**CHD1Z, DNA helicase in Gallus gallus**

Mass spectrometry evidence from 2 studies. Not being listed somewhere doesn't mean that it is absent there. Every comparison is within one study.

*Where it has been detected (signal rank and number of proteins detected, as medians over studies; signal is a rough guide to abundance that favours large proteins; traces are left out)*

chondrogenic micromass culture | #1000 of 5900 (1 study)

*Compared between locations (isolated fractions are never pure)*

migrasomes (collagen) vs cell body [Gallus gallus embryo cells]: 2x lower (n=3)
migrasomes (trypsin) vs cell body [Gallus gallus embryo cells]: 1.9x lower (n=2)